ZEAMMB73_Zm00001d011513 (Polynucleotidyl transferase ribonuclease H-like superfamily protein), Zea mays [A0A1D6G0W4]

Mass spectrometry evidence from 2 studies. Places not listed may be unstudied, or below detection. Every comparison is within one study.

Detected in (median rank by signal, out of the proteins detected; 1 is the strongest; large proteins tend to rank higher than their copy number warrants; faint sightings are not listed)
- leaf (Zea mays with Bipolaris maydis) [#360 of 680 (1 study)]
- leaf [#1100 of 1700 (1 study)]

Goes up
- SLB-resistant line L66 vs susceptible line L51, 4 days after B. maydis inoculation, in leaves of popcorn (Zea mays) inbred plants at V4 stage inoculated with Bipolaris maydis: 4.6× (n=3)